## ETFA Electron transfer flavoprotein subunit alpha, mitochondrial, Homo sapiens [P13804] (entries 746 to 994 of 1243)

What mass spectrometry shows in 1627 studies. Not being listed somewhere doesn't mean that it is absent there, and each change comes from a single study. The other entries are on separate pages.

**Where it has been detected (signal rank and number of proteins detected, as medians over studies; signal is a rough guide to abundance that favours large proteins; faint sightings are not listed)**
- KURAMOCHI cells; rank 1100 of 5100 (1 study)
- femoral artery; rank 920 of 3600 (1 study)
- iPSC-derived podocytes; rank 900 of 3400 (1 study)
- WM-266-4 cells; rank 760 of 2500 (1 study)
- head and neck squamous cell carcinoma tumor; rank 1500 of 9200 (1 study)
- SNU-C5 cells (Homo sapiens with Escherichia coli); rank 1500 of 9100 (1 study)
- LX-2 cells; rank 1300 of 7300 (2 studies, 1000 to 1700)
- trigeminal ganglion; rank 740 of 2300 (1 study)
- iPSC-derived cortical neurons; rank 1200 of 5500 (2 studies, 1100 to 1200)
- urothelial tumor cells; rank 950 of 3700 (1 study)
- skull; rank 1000 of 4200 (2 studies, 630 to 1400)
- SK-BR-3 cells; rank 1200 of 5600 (3 studies, 430 to 1700)
- C-28/I2 cells; rank 980 of 3800 (1 study)
- urothelial tumoroids; rank 980 of 3800 (1 study)
- ACHN cells; rank 930 of 3400 (1 study)
- RPTEC/TERT1 cells; rank 920 of 3300 (2 studies, 860 to 970)
- AC16 cells (Homo sapiens with Severe acute respiratory syndrome coronavirus 2); rank 1100 of 4400 (1 study)
- intracellular in epithelial cells (Pseudomonas aeruginosa with Homo sapiens); rank 1000 of 4200 (1 study)
- MCF7-TR cells; rank 570 of 1300 (1 study)
- neurons; rank 1200 of 5800 (1 study)
- LUHMES cells; rank 1100 of 4700 (2 studies, 990 to 1200)
- SNU-C5 cells; rank 1400 of 8000 (1 study)
- hCMEC/D3 cells; rank 1200 of 5500 (2 studies, 720 to 1700)
- naive pluripotent stem cells; rank 1100 of 4300 (1 study)
- infrarenal aorta; rank 790 of 2300 (1 study)
- bone marrow mesenchymal progenitor cells; rank 960 of 3500 (1 study)
- dental pulp; rank 480 of 870 (1 study)
- small airway; rank 840 of 2600 (1 study)
- inner foreskin; rank 400 of 580 (1 study)
- epidermis; rank 780 of 2300 (3 studies, 750 to 1300)
- 92-1 cells; rank 890 of 2900 (1 study)
- thrombus; rank 690 of 1800 (2 studies, 540 to 840)
- anterior lens capsule; rank 1200 of 5500 (1 study)
- ECRF24 cells; rank 960 of 3300 (1 study)
- pancreatic tumor stroma; rank 730 of 1900 (1 study)
- lymph node; rank 740 of 2000 (1 study)
- double-positive cells; rank 1300 of 5800 (1 study)
- HEK293T cells (Homo sapiens with Human immunodeficiency virus 1); rank 500 of 890 (1 study)
- HFFF-TERT fibroblasts (Homo sapiens with human cytomegalovirus); rank 1300 of 5800 (1 study)
- ES-2 cells; rank 1200 of 4800 (1 study)
- MEL202 R625G-DEG cells; rank 1500 of 7900 (1 study)
- circulating osteoprogenitor cells; rank 910 of 2900 (1 study)
- 3D bone model; rank 990 of 3300 (1 study)
- neural stem cell spheroids; rank 890 of 2600 (1 study)
- skull bone marrow; rank 1100 of 4300 (1 study)
- gastric tumor tissue immune cells; rank 700 of 1600 (1 study)
- low-density neutrophils; rank 990 of 3200 (1 study)
- MO3.13 cells; rank 780 of 2000 (3 studies, 760 to 890)
- fibroblasts; rank 1300 of 5700 (6 studies, 380 to 2500)
- nasal mucosa; rank 860 of 2400 (2 studies, 420 to 1300)
- lung alveoli; rank 730 of 1700 (1 study)
- pleura; rank 1300 of 5500 (1 study)
- skeletal muscle organoids; rank 540 of 920 (1 study)
- macrophages; rank 1100 of 3600 (2 studies, 390 to 1800)
- mural thrombus; rank 740 of 1700 (1 study)
- blood neutrophils; rank 1100 of 3800 (9 studies, middle half 1000 to 1300)
- vertebra bone marrow; rank 1300 of 5400 (1 study)
- bone marrow stromal cells; rank 960 of 2800 (2 studies, 670 to 1300)
- olfactory mucosa; rank 1100 of 3300 (1 study)
- HCC38 cells; rank 560 of 960 (1 study)
- blood serum; rank 670 of 1300 (1 study)
- gingival epithelial cells; rank 620 of 1100 (1 study)
- MRC-5 cells; rank 1100 of 3500 (3 studies, 860 to 2600)
- T-ALL cells; rank 1300 of 4800 (2 studies, 1200 to 1400)
- amnion; rank 860 of 2100 (1 study)
- iPSC-derived skeletal muscle cells; rank 640 of 1200 (1 study)
- entorhinal cortex; rank 1300 of 4800 (1 study)
- AGS cells; rank 1400 of 5300 (3 studies, 1200 to 1800)
- NIH:OVCAR-3 cells; rank 1400 of 4900 (1 study)
- alveoli; rank 730 of 1400 (1 study)
- fibroblastic foci; rank 870 of 2000 (2 studies, 860 to 890)
- embryoid bodies; rank 1700 of 7200 (1 study)
- carotid artery; rank 940 of 2200 (1 study)
- gingival crevicular fluid (Homo sapiens with microbial community); rank 1000 of 2500 (1 study)
- white blood cells; rank 940 of 2100 (2 studies, 250 to 1600)
- RMG-1 cells; rank 1000 of 2500 (1 study)
- gastric tumor tissue; rank 800 of 1500 (1 study)
- frontal lobe; rank 1100 of 3000 (1 study)
- RD cells (Homo sapiens with Enterovirus A71); rank 1100 of 2600 (1 study)
- SU-DIPGXIII cells; rank 1100 of 2600 (1 study)
- seminal vesicle; rank 900 of 1800 (1 study)
- 3D intestinal model (Homo sapiens with Entamoeba histolytica); rank 740 of 1200 (1 study)
- HFF-1 cells (Homo sapiens with Monkeypox virus); rank 1200 of 3000 (1 study)
- melanoma tumor; rank 1100 of 2700 (1 study)
- intervertebral disc; rank 800 of 1400 (1 study)
- stem cell-derived cerebral organoids; rank 1600 of 5600 (1 study)
- KARPAS-45 cells; rank 1300 of 3400 (1 study)
- medulloblastoma tumor; rank 2000 of 8300 (1 study)
- intestine; rank 1100 of 2400 (2 studies, 810 to 1300)
- outer annulus fibrosus; rank 860 of 1500 (1 study)
- 3D intestinal model; rank 730 of 1100 (1 study)
- TIG-3 cells; rank 1800 of 6700 (1 study)
- saliva (microbial community with Homo sapiens); rank 750 of 1100 (1 study)
- IMR-32 cells; rank 1300 of 3200 (1 study)
- spleen; rank 1300 of 3200 (1 study)
- HFF cells infected with parasites (Toxoplasma gondii with Homo sapiens); rank 1400 of 4000 (1 study)
- semen; rank 980 of 1800 (1 study)
- neutrophils; rank 1300 of 2900 (5 studies, 790 to 1700)
- lymph node perfusate; rank 910 of 1500 (1 study)
- trophectoderm-like cells; rank 2200 of 8600 (1 study)
- HFE145 cells; rank 1200 of 2400 (1 study)
- dermis; rank 1200 of 2500 (2 studies)
- HLE-B3 cells; rank 1700 of 4600 (1 study)
- ventricular zone; rank 1300 of 2600 (1 study)
- mature scar; rank 960 of 1400 (1 study)
- decidua; rank 1100 of 1900 (1 study)
- CA1 region of hippocampus; rank 1900 of 5300 (1 study)
- hESC-derived organoids; rank 2200 of 7200 (1 study)
- B-ALL cells; rank 1100 of 1800 (1 study)
- LM2 cells; rank 2300 of 7400 (1 study)
- trophoblast stem cells; rank 1900 of 5200 (2 studies, 730 to 3100)
- tear fluid; rank 1500 of 3200 (2 studies, 1200 to 1800)
- triple-negative breast cancer cells; rank 1300 of 2300 (1 study)
- ocular surface; rank 1100 of 1600 (1 study)
- air-liquid interface bronchial epithelial cultures (Homo sapiens with Rhinovirus C); rank 1200 of 1900 (1 study)
- perirhinal cortex; rank 2000 of 4900 (1 study)
- LN-18 cells; rank 1400 of 2300 (1 study)
- blood; rank 1700 of 3400 (1 study)
- stratum corneum; rank 1800 of 3500 (1 study)
- cortical plate; rank 1600 of 2600 (1 study)
- JHOC-5 cells; rank 2600 of 6900 (2 studies, 2000 to 3200)
- ACH-3P cells; rank 1700 of 2600 (1 study)
- MRC-5 cells (Homo sapiens with Simian adenovirus Y25 with Severe acute respiratory syndrome coronavirus 2); rank 2700 of 5900 (1 study)
- MM.1S cells; rank 3200 of 6400 (6 studies, 140 to 4400)
- low-grade serous ovarian cancer cells; rank 2400 of 3400 (1 study)

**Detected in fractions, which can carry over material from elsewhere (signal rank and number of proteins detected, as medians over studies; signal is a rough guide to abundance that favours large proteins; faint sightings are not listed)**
- HAP1 cells, mitochondria; rank 27 of 2700 (1 study)
- K562 cells, mitochondria soluble fraction; rank 32 of 2200 (1 study)
- MCF-12F cells, mitochondria; rank 40 of 2100 (1 study)
- fibroblasts, mitochondria; rank 44 of 2300 (1 study)
- U2OS cells, mitochondrial membranes; rank 58 of 3600 (1 study)
- T47D cells, mitochondria; rank 48 of 2100 (1 study)
- HepG2 cells, mitochondria; rank 45 of 1700 (1 study)
- K562 cells, mitochondria; rank 66 of 3100 (1 study)
- liver, low-speed pellet; rank 72 of 3600 (1 study)
- HEK293 cells, mitochondria; rank 66 of 2900 (7 studies, 29 to 240)
- HEK293F cells, microsomes; rank 74 of 3500 (1 study)
- HEK293T cells, mitochondria; rank 79 of 2800 (3 studies, 36 to 110)
- U2OS cells, mitochondria-enriched membranes; rank 120 of 3900 (1 study)
- MDA-MB-231 cells, mitochondria; rank 90 of 2100 (1 study)
- fibroblasts, mitochondria-enriched membranes; rank 110 of 3100 (1 study)
- adipocytes, mitochondria; rank 110 of 2000 (1 study)
- angular gyrus, Sarkosyl-soluble fraction; rank 160 of 4000 (1 study)
- skin fibroblasts, extracellular vesicles; rank 64 of 520 (1 study)
- MIA PaCa-2 cells, soluble fraction; rank 130 of 2000 (1 study)
- liver, RIPA-soluble fraction; rank 150 of 2200 (1 study)
- K562 cells, NP-40-soluble fraction; rank 240 of 5400 (1 study)
- LAPC-4 cells, extracellular vesicles; rank 250 of 5600 (1 study)
- umbilical vein endothelial cells, mitochondria; rank 180 of 2900 (1 study)
- MCF7 cells, membrane and organelle fraction; rank 140 of 1800 (1 study)
- liver, mitochondria; rank 74 of 480 (1 study)
- umbilical vein endothelial cells, mitochondria (Homo sapiens with Acinetobacter baumannii); rank 170 of 2600 (1 study)
- liver, S9 fraction; rank 100 of 850 (1 study)
- glioblastoma cells, mitochondria-associated membranes; rank 310 of 7500 (1 study)
- HEK293F cells, cytoplasm; rank 300 of 5700 (1 study)
- trophectoderm stem cells, nanovesicles; rank 180 of 2100 (1 study)
- KE-37 cells, centrosomes; rank 220 of 3000 (1 study)
- podocytes, integrin adhesion complexes; rank 69 of 280 (1 study)
- HCT116 cells, nucleus; rank 270 of 4100 (2 studies, 180 to 360)
- angular gyrus, sarkosyl-insoluble fraction; rank 370 of 7500 (1 study)
- Caco-2 cells, culture medium; rank 190 of 2000 (1 study)
- gastric mucus, mucus; rank 140 of 970 (1 study)
- U2OS cells, mitochondria; rank 200 of 2100 (1 study)
- PC-3 cells, membranes; rank 300 of 4600 (1 study)
- omentum, extracellular matrix; rank 120 of 730 (1 study)
- WI-26 fibroblasts, culture medium; rank 210 of 2000 (1 study)
- SiHa cells, cytoplasm; rank 220 of 2200 (1 study)
- brain white matter, myelin; rank 320 of 4600 (1 study)
- kidney tubulointerstitium, extracellular matrix-enriched fraction; rank 190 of 1500 (1 study)
- HEK293 cells, soluble fraction; rank 320 of 4300 (1 study)
- P493-6 cells, membranes; rank 270 of 2700 (1 study)
- glomerulus, cellular fraction; rank 240 of 2300 (1 study)
- HEK293 cells, nucleoplasm; rank 310 of 3700 (2 studies, 120 to 500)
- K562 cells, mitochondria insoluble fraction; rank 270 of 2700 (1 study)
- skeletal muscle, mitochondria-enriched fraction; rank 170 of 1100 (1 study)
- MCF-7 cells, extracellular vesicles; rank 240 of 2100 (1 study)
- Jurkat cells, extracellular vesicles; rank 340 of 4100 (2 studies, 79 to 600)
- liver, RIPA-insoluble fraction; rank 210 of 1600 (1 study)
- HD-MB03 cells, nucleus; rank 250 of 2200 (1 study)
- engineered vascular tissue, ECM-enriched extract (guanidine); rank 480 of 7800 (1 study)
- HEK293T cells, mitoribosomes; rank 130 of 580 (1 study)
- spinal cord, synaptoneurosomes; rank 400 of 5500 (1 study)
- induced pluripotent stem cells, mitochondria-enriched membranes; rank 320 of 3300 (1 study)
- HEK293 cells, exported nanoparticle-condensate complexes; rank 280 of 2500 (1 study)
- engineered vascular tissue, soluble extract; rank 510 of 8100 (1 study)
- activated naive B cells, organelles; rank 120 of 470 (1 study)
- MOLM-13 cells, mitochondria; rank 260 of 2100 (1 study)
- kidney tubulointerstitium, cellular fraction; rank 260 of 2000 (1 study)
- DOK cells, migrasomes; rank 280 of 2300 (1 study)
- brain, total lysate; rank 200 of 1100 (1 study)
- Huh7 cells, cytoplasm; rank 460 of 5700 (1 study)
- SH-SY5Y cells, mitochondria; rank 340 of 3000 (1 study)
- MRC-5 cells, extracellular vesicles; rank 180 of 830 (1 study)
- K562 cells, lysosomes; rank 390 of 3700 (1 study)
- U2OS cells, SDS-insoluble fraction; rank 210 of 1000 (1 study)
- HCT116 cells, cytoplasm; rank 360 of 3000 (2 studies, 330 to 390)
- SHEP21N cells, membranes; rank 380 of 3200 (1 study)
- Caco-2 cells, membranes; rank 350 of 2600 (1 study)
- liver, microsomes; rank 430 of 3800 (1 study)
- K562 cells, lysosomal insoluble fraction; rank 420 of 3600 (1 study)
- iPSC-derived cortical neurons, insoluble fraction; rank 400 of 3200 (1 study)
- NCCIT cells, membranes; rank 420 of 3400 (1 study)
- substantia nigra, synaptosomes; rank 240 of 1100 (1 study)
- HT-1197 cells, amyloid fraction; rank 290 of 1500 (1 study)
- cerebral cortex, synaptoneurosomes; rank 560 of 5400 (1 study)
- virions (Zaire ebolavirus with Homo sapiens); rank 440 of 3300 (1 study)
- frontal cortex, aggregate-depleted supernatant; rank 310 of 1500 (1 study)
- retinal pigment epithelium, mitochondria-enriched fraction; rank 520 of 4100 (1 study)
- HEK293T cells, SEC61b-positive ER membrane vesicles; rank 330 of 1700 (1 study)
- retina, lysis buffer extract; rank 540 of 4400 (1 study)
- glomerulus, extracellular matrix-enriched fraction; rank 270 of 1100 (1 study)
- hippocampus, lysis buffer extract; rank 540 of 4300 (1 study)
- blood serum, depleted of abundant proteins; rank 300 of 1200 (1 study)
- bronchial epithelial cells, mucus; rank 540 of 4000 (1 study)
- LNCaP cells, extracellular vesicles; rank 540 of 3800 (1 study)
- virions (Human betaherpesvirus 5 with Homo sapiens); rank 420 of 2300 (2 studies, 410 to 430)
- AMO-1 cells, cell surface; rank 450 of 2600 (3 studies, 280 to 520)
- Brodmann area 39 cortex, sarkosyl-insoluble fraction; rank 320 of 1200 (1 study)
- BEL-1 cells, cell surface; rank 440 of 2300 (1 study)
- C91/PL cells, virions (Homo sapiens with Human T-lymphotropic virus 1); rank 420 of 2100 (1 study)
- MDA-MB-231 cells, membranes; rank 610 of 4300 (1 study)
- vascular smooth muscle cells, extracellular vesicles; rank 590 of 3900 (1 study)
- IMR-90 cells, insoluble fraction; rank 820 of 7300 (1 study)
- PC-3 cells, extracellular vesicles; rank 590 of 3600 (1 study)
- white matter, extracellular vesicles; rank 580 of 3500 (1 study)
- HCT116 cells, mitochondria; rank 420 of 1900 (2 studies, 130 to 720)
- IMR-90 cells, soluble fraction; rank 830 of 7100 (1 study)
- HEK293T cells, FUS droplets; rank 490 of 2400 (1 study)
- HL-60 cells, nucleus; rank 440 of 1900 (1 study)
- nasal epithelial cells, mucus; rank 640 of 4000 (1 study)
- IMR-90 cells, lysosomes; rank 380 of 1300 (1 study)
- BEAS-2B cells, cytoplasm; rank 650 of 3800 (1 study)
- C-33 A cells, cytoplasm; rank 510 of 2300 (1 study)
- H1299 cells, nuclear inclusions; rank 620 of 3300 (1 study)
- 16HBE14o- cells, microvesicles; rank 670 of 3800 (1 study)
- fibroblasts, organelles; rank 920 of 6700 (1 study)
- brain microvascular endothelial cells, extracellular vesicles; rank 610 of 2900 (1 study)
- kidney organoids, cellular fraction; rank 740 of 4100 (1 study)
- EBV B lymphoblastoid cells, cell surface; rank 600 of 2700 (1 study)
- NCI-H358 cells in decellularized lung scaffold, extracellular matrix extract (Homo sapiens with Rattus norvegicus); rank 640 of 3000 (1 study)
- foreskin fibroblasts, cytoplasm; rank 910 of 5900 (1 study)
- lung, soluble fraction; rank 580 of 2300 (1 study)
- kidney organoids, extracellular matrix; rank 720 of 3500 (1 study)
- MIHA cells, extracellular vesicles; rank 520 of 1800 (1 study)
- retina, RIPA buffer extract; rank 830 of 4600 (1 study)
- metastatic melanoma tissue, extracellular vesicles; rank 970 of 6000 (1 study)
- fibroblasts, organelles (Homo sapiens with Murine respirovirus); rank 1000 of 6700 (1 study)
- hippocampus, RIPA buffer extract; rank 810 of 4200 (1 study)
- KOPN-8 cells, cell surface; rank 590 of 2100 (1 study)
- MEG-01 cells, secretome; rank 620 of 2300 (1 study)